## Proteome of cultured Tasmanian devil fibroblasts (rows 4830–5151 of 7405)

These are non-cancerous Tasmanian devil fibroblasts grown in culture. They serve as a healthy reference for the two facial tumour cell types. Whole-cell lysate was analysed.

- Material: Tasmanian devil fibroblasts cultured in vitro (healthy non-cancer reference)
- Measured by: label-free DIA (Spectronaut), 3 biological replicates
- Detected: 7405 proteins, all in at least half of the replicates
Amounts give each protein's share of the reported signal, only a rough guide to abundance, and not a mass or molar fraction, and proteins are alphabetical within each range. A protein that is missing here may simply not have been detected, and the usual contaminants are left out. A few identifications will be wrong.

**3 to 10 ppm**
gene name	protein
A0A7N4NJX2	Tetratricopeptide repeat protein 38
A0A7N4P1N5	Small integral membrane protein 12
A0A7N4P6A4	DEP domain-containing protein
A0A7N4P992	Calponin-homology (CH) domain-containing protein
A0A7N4PE29	PDZ domain-containing protein
ABCC4	ATP binding cassette subfamily C member 4
ABI3	ABI family member 3
ABL1	Tyrosine-protein kinase
ACSF3	Acyl-CoA synthetase family member 3
ADAM33	ADAM metallopeptidase domain 33
AGO3	Protein argonaute-3
AIM2	Uncharacterized protein
AKTIP	AKT interacting protein
ALDH1A3	Aldehyde dehydrogenase
ANKRD28	Ankyrin repeat domain 28
ANO8	Anoctamin
AP3M2	AP-3 complex subunit mu-2
AP4M1	AP-4 complex subunit mu-1
APBA3	Amyloid beta precursor protein binding family A member 3
ARF5	ADP ribosylation factor 5
ARHGEF10	Rho guanine nucleotide exchange factor 10
ARID5B	AT-rich interactive domain-containing protein 5B
ARL2BP	ADP-ribosylation factor-like protein 2-binding protein
ATG2A	Autophagy related 2A
ATG4A	Cysteine protease
ATM	Serine-protein kinase ATM
ATPAF1	ATP synthase mitochondrial F1 complex assembly factor 1
ATXN10	Ataxin-10
B4GALT1	Beta-1,4-galactosyltransferase
BCL2L1	Bcl-2-like protein 1
BCL9L	BCL9 like
BICC1	BicC family RNA binding protein 1
BIN3	Bridging integrator 3
BLTP3B	UHRF1 binding protein 1 like
BMPR2	receptor protein serine/threonine kinase
BSDC1	BSD domain containing 1
C1GALT1	Glycoprotein-N-acetylgalactosamine 3-beta-galactosyltransferase 1
CAMKK2	Calcium/calmodulin dependent protein kinase kinase 2
CAND2	Cullin associated and neddylation dissociated 2 (putative)
CARD6	CARD domain-containing protein
CASP9	Caspase 9
CD14	Monocyte differentiation antigen CD14
CDC26	Anaphase-promoting complex subunit CDC26
CDC27	Cell division cycle 27
CEP164	WW domain-containing protein
CFAP298	Cilia and flagella associated protein 298
CFTR	Cystic fibrosis transmembrane conductance regulator
CHL1	Cell adhesion molecule L1 like
CIC	HMG box domain-containing protein
CMTM7	CKLF like MARVEL transmembrane domain containing 7
CNOT11	CCR4-NOT transcription complex subunit 11
CNST	Consortin, connexin sorting protein
COL5A3	Fibrillar collagen NC1 domain-containing protein
COQ7	5-demethoxyubiquinone hydroxylase, mitochondrial
COQ8B	Coenzyme Q8B
COQ9	Ubiquinone biosynthesis protein
CORO2B	Coronin
CPEB2	Cytoplasmic polyadenylation element binding protein 2
CRBN	Protein cereblon
CSKMT	Citrate synthase lysine methyltransferase
CSNK1E	Casein kinase 1 epsilon
CSTF1	Cleavage stimulation factor 50 kDa subunit
CWF19L1	CWF19 like cell cycle control factor 1
CYP1B1	Cytochrome P450 family 1 subfamily B member 1
DAB2IP	DAB2 interacting protein
DAGLB	sn-1-specific diacylglycerol lipase
DAP	Death associated protein
DCAF1	DDB1 and CUL4 associated factor 1
DCUN1D3	DCN1-like protein
DGKZ	Diacylglycerol kinase
DIAPH3	Diaphanous related formin 3
DNAJB4	DnaJ heat shock protein family (Hsp40) member B4
DNAJB9	DnaJ heat shock protein family (Hsp40) member B9
DNMT3B	DNA (cytosine-5-)-methyltransferase
DOLPP1	Dolichyldiphosphatase
DR1	Protein Dr1
DSE	Dermatan sulfate epimerase
DSP	Desmoplakin
DUSP12	protein-tyrosine-phosphatase
DVL2	Dishevelled segment polarity protein 2
ECT2	Epithelial cell transforming 2
ELMO2	ELMO domain-containing protein
ELMOD2	ELMO domain containing 2
ENTPD5	Ectonucleoside triphosphate diphosphohydrolase 5 (inactive)
EP300	histone acetyltransferase
EPHB4	receptor protein-tyrosine kinase
EXD2	Exonuclease 3'-5' domain containing 2
EXT1	Exostosin glycosyltransferase 1
EXT2	Exostosin glycosyltransferase 2
FAM107B	Family with sequence similarity 107 member B
FAM151B	FYVE-type domain-containing protein
FAM171A1	Family with sequence similarity 171 member A1
FAM219A	Family with sequence similarity 219 member A
FAM3C	ILEI/PANDER domain-containing protein
FBXW11	F-box and WD repeat domain containing 11
FDXR	NADPH:adrenodoxin oxidoreductase, mitochondrial
FITM1	Fat storage-inducing transmembrane protein 1
FNBP1	Formin binding protein 1
FNBP1L	Formin-binding protein 1-like
G3WSQ4	Uncharacterized protein
G3WXX8	mRNA-decapping enzyme C-terminal domain-containing protein
GATC	Glutamyl-tRNA(Gln) amidotransferase subunit C, mitochondrial
GLB1L	Glycoside hydrolase 35 catalytic domain-containing protein
GPN2	GPN-loop GTPase 2
GTF2E1	General transcription factor IIE subunit 1
GTF2H2	General transcription factor IIH subunit
HDAC8	Histone deacetylase 8
HEATR5B	HEAT repeat containing 5B
HOGA1	4-hydroxy-2-oxoglutarate aldolase, mitochondrial
HOXD8	Homeobox D8
HSD3B7	Hydroxy-delta-5-steroid dehydrogenase, 3 beta- and steroid delta-isomerase 7
HSPB7	Heat shock protein family B (small) member 7
HYI	Putative hydroxypyruvate isomerase
IFIH1	RNA helicase
IFRD1	Interferon related developmental regulator 1
IFRD2	Interferon related developmental regulator 2
IFT74	Intraflagellar transport 74
IKBKB	IkappaB kinase
INTS9	Integrator complex subunit 9
IQGAP2	IQ motif containing GTPase activating protein 2
ITCH	E3 ubiquitin-protein ligase
ITFG1	Integrin alpha FG-GAP repeat containing 1
ITGA11	Integrin subunit alpha 11
IVD	Isovaleryl-CoA dehydrogenase, mitochondrial
JMJD1C	Jumonji domain containing 1C
KAT5	Histone acetyltransferase
KCTD1	Potassium channel tetramerization domain containing 1
KDM5C	[histone H3]-trimethyl-L-lysine(4) demethylase
KIF1B	Kinesin family member 1B
KIF21A	Kinesin motor domain-containing protein
KIF3B	Kinesin-like protein
KXD1	KxDL motif-containing protein 1
LACC1	Laccase domain containing 1
LAMA2	Laminin subunit alpha 2
LARGE1	LARGE xylosyl- and glucuronyltransferase 1
LATS1	Large tumor suppressor kinase 1
LDB1	LIM domain binding 1
LDLRAP1	Low density lipoprotein receptor adaptor protein 1
LMTK2	Protein kinase domain-containing protein
LOC100915272	AIG1-type G domain-containing protein
LOC100916953	Collagen type XX alpha 1 chain
LOC100919466	arylamine N-acetyltransferase
LOC100921232	Dpy-19 like 2
LOC100923915	Haptoglobin
LOC100924962	Thioredoxin domain-containing protein
LOC100926515	Acyl-coenzyme A oxidase
LOC100926719	Leucine-rich repeat-containing protein 14
LOC100932765	fructose-bisphosphatase
LOC100934390	Lipid desaturase domain-containing protein
LOC105749673	Coiled-coil domain containing 115
LOC111719596	Cytochrome P450 family 4 subfamily F member 22
LOC116422892	SUZ-C domain-containing protein
LPAR1	Lysophosphatidic acid receptor 1
LRCH2	Leucine rich repeats and calponin homology domain containing 2
LRCH4	Leucine rich repeats and calponin homology domain containing 4
LRP4	LDL receptor related protein 4
LRWD1	Leucine-rich repeat and WD repeat-containing protein 1
LUC7L3	LUC7 like 3 pre-mRNA splicing factor
LYRM7	Complex III assembly factor LYRM7
MAP3K4	Protein kinase domain-containing protein
MAP3K5	mitogen-activated protein kinase kinase kinase
MAP4K5	Mitogen-activated protein kinase kinase kinase kinase 5
ME3	Malic enzyme
MED24	Mediator of RNA polymerase II transcription subunit 24
METAP1D	Methionine aminopeptidase
MFAP3	Microfibril associated protein 3
MINPP1	Multiple inositol polyphosphate phosphatase 1
MITD1	Microtubule interacting and trafficking domain containing 1
MLF2	Myeloid leukemia factor 2
MLYCD	Malonyl-CoA decarboxylase
MMAB	Metabolism of cobalamin associated B
MNAT1	MNAT1 component of CDK activating kinase
MPPED2	Metallophosphoesterase domain containing 2
MRPL30	Large ribosomal subunit protein uL30m
MRPL44	Large ribosomal subunit protein mL44
MRPL51	Large ribosomal subunit protein mL51
MRPS11	Mitochondrial ribosomal protein S11
MRPS33	Small ribosomal subunit protein mS33
MRPS35	Mitochondrial ribosomal protein S35
MTCH1	Mitochondrial carrier 1
MTMR10	Myotubularin related protein 10
MTMR14	Myotubularin related protein 14
MTRR	5-methyltetrahydrofolate-homocysteine methyltransferase reductase
MZT2B	Mitotic spindle organizing protein 2B
NACC2	NACC family member 2
NADK2	NAD(+) kinase
NARS2	asparagine--tRNA ligase
NBPF7	Olduvai domain-containing protein
NCALD	Neurocalcin delta
NCAPD3	Condensin-2 complex subunit D3
NCOA7	Nuclear receptor coactivator 7
ND5	NADH-ubiquinone oxidoreductase chain 5
NDC80	Kinetochore protein NDC80
NDRG4	NDRG family member 4
NEDD4L	HECT-type E3 ubiquitin transferase
NOL3	CARD domain-containing protein
NOP53	Ribosome biogenesis protein NOP53
NT5DC1	5'-nucleotidase domain containing 1
NUBP1	Cytosolic Fe-S cluster assembly factor NUBP1
NUDT12	NAD-capped RNA hydrolase NUDT12
NYNRIN	Uncharacterized protein
OGFR	Opioid growth factor receptor (OGFr) conserved domain-containing protein
ORC3	Origin recognition complex subunit 3
ORC6	Origin recognition complex subunit 6
OSCP1	Organic solute carrier partner 1
OTUD7B	ubiquitinyl hydrolase 1
OXSM	3-oxoacyl-[acyl-carrier-protein] synthase, mitochondrial
P3H3	procollagen-proline 3-dioxygenase
PAAF1	Proteasomal ATPase associated factor 1
PACSIN3	Protein kinase C and casein kinase substrate in neurons 3
PALS1	Protein PALS1
PAM	Peptidylglycine alpha-amidating monooxygenase
PAN2	PAN2-PAN3 deadenylation complex catalytic subunit PAN2
PBX2	PBX homeobox 2
PDCD2L	Programmed cell death protein 2 C-terminal domain-containing protein
PDGFRL	Platelet-derived growth factor receptor-like protein
PFKM	ATP-dependent 6-phosphofructokinase
PHF23	PHD finger protein 23
PHKG1	phosphorylase kinase
PI4K2B	Phosphatidylinositol 4-kinase type 2
PIMREG	PICALM interacting mitotic regulator
PIP4K2C	Phosphatidylinositol-5-phosphate 4-kinase type 2 gamma
PIP5K1A	Phosphatidylinositol-4-phosphate 5-kinase type 1 alpha
PKMYT1	Protein kinase, membrane associated tyrosine/threonine 1
PKN1	protein kinase C
PLD2	Phospholipase
PLEKHG4B	Pleckstrin homology and RhoGEF domain containing G4B
PMM1	Phosphomannomutase
POLR3B	DNA-directed RNA polymerase subunit beta
POLRMT	DNA-directed RNA polymerase
PPCDC	Phosphopantothenoylcysteine decarboxylase
PPP1R15B	Protein phosphatase 1 regulatory subunit 15B
PPP1R3G	Protein phosphatase 1 regulatory subunit 3G
PRC1	Protein regulator of cytokinesis 1
PRIM2	DNA primase large subunit
PRMT8	Protein arginine methyltransferase 8
PRPF18	Pre-mRNA-splicing factor 18
PSMD10	Proteasome 26S subunit, non-ATPase 10
PSMG3	Proteasome assembly chaperone 3
PTPN21	Tyrosine-protein phosphatase non-receptor type
PTPRM	protein-tyrosine-phosphatase
PXDNL	Peroxidasin like
RABEPK	Rab9 effector protein with kelch motifs
RAPGEF1	Rap guanine nucleotide exchange factor 1
RARG	Retinoic acid receptor gamma
RBM41	RRM domain-containing protein
RBM43	RRM domain-containing protein
RBM45	RNA binding motif protein 45
RBSN	Rabenosyn, RAB effector
RIC1	Protein RIC1 homolog
RNF167	RING-type E3 ubiquitin transferase
RNF170	RING-type E3 ubiquitin transferase
RNF2	RING-type E3 ubiquitin transferase
RPP14	Ribonuclease P/MRP subunit p14
RPS6KB2	Ribosomal protein S6 kinase
RPS6KC1	non-specific serine/threonine protein kinase
RRP8	Ribosomal RNA-processing protein 8
SCRN2	Secernin 2
SEPSECS	O-phosphoseryl-tRNA(Sec) selenium transferase
SERINC3	Serine incorporator 3
SHFL	Shiftless antiviral inhibitor of ribosomal frameshifting
SIK3	non-specific serine/threonine protein kinase
SIPA1L1	Signal induced proliferation associated 1 like 1
SLC25A16	Solute carrier family 25 member 16
SLC30A6	Solute carrier family 30 member 6
SLC31A1	Copper transport protein
SLC37A4	Solute carrier family 37 member 4
SLC39A11	Solute carrier family 39 member 11
SLC39A6	Solute carrier family 39 member 6
SLC4A11	Solute carrier family 4 member 11
SLC50A1	Sugar transporter SWEET1
SLCO3A1	Solute carrier organic anion transporter family member
SMG9	Nonsense-mediated mRNA decay factor SMG9
SOS2	SOS Ras/Rho guanine nucleotide exchange factor 2
SP3	Sp3 transcription factor
SPAST	Spastin
SPATS2L	Spermatogenesis associated serine rich 2 like
STARD3	StAR related lipid transfer domain containing 3
STARD3NL	STARD3 N-terminal like
STIM2	Stromal interaction molecule 2
STK11	non-specific serine/threonine protein kinase
STK17A	Protein kinase domain-containing protein
SUFU	Suppressor of fused homolog
SUMF1	Sulfatase modifying factor 1
SYNE3	Spectrin repeat containing nuclear envelope family member 3
TAF4	TATA-box binding protein associated factor 4
TAF5L	TATA-box binding protein associated factor 5 like
TBPL1	TATA box-binding protein-like 1
TCF7L2	Transcription factor 7 like 2
TDG	Thymine DNA glycosylase
TERF2	Telomeric repeat binding factor 2
THBS3	Thrombospondin 3
THEM6	Thioesterase superfamily member 6
TIMP2	TIMP metallopeptidase inhibitor 2
TLE5	Groucho/TLE N-terminal Q-rich domain-containing protein
TMED8	Transmembrane p24 trafficking protein family member 8
TMEM70	Transmembrane protein 70
TP53BP2	Tumor protein p53 binding protein 2
TRAF2	TNF receptor-associated factor
TRAF6	TNF receptor-associated factor
TRIM32	RING-type E3 ubiquitin transferase
TRIP6	Thyroid hormone receptor interactor 6
TRUB1	tRNA pseudouridine(55) synthase
TSC22D4	TSC22 domain family member 4
TTC4	Tetratricopeptide repeat domain 4
TTF2	Transcription termination factor 2
TYK2	Tyrosine-protein kinase
UNC13A	Protein unc-13 homolog A
URI1	URI1 prefoldin like chaperone
USP25	Ubiquitin specific peptidase 25
USP3	Ubiquitin carboxyl-terminal hydrolase
USP34	Ubiquitin specific peptidase 34
VPS26C	VPS26 endosomal protein sorting factor C
WDFY3	WD repeat and FYVE domain containing 3
XXYLT1	Xyloside xylosyltransferase 1
ZDHHC3	Palmitoyltransferase
ZDHHC4	Palmitoyltransferase
ZFAND2B	Zinc finger AN1-type containing 2B
ZMYM4	Zinc finger MYM-type containing 4
ZNF48	C2H2-type domain-containing protein
ZNG1A	CobW C-terminal domain-containing protein
ZZEF1	Zinc finger ZZ-type and EF-hand domain containing 1